U2 snRNP component HSH155 (HSH155), Saccharomyces cerevisiae

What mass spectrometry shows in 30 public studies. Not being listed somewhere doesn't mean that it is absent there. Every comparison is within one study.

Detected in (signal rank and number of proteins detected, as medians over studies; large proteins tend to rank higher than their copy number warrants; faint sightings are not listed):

- cultured cells; #2300 of 3800 (29 studies, middle half 2000 to 2600)

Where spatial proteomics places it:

- nucleus; yeast cells

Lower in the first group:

- nitrogen limitation (C/N 30) vs carbon limitation, in Saccharomyces cerevisiae chemostat cultures at dilution rate 0.2 per hour: 1.4-fold (n=2)
- nitrogen limitation (C/N 50) vs carbon limitation, in Saccharomyces cerevisiae chemostat cultures at dilution rate 0.2 per hour: 1.5-fold (n=2)

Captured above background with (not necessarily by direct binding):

- Prp43-TAP pull-down vs untagged control pull-down, in TAP pull-downs from Saccharomyces cerevisiae BY4741 cells grown in YPD: 5.8-fold (n=4)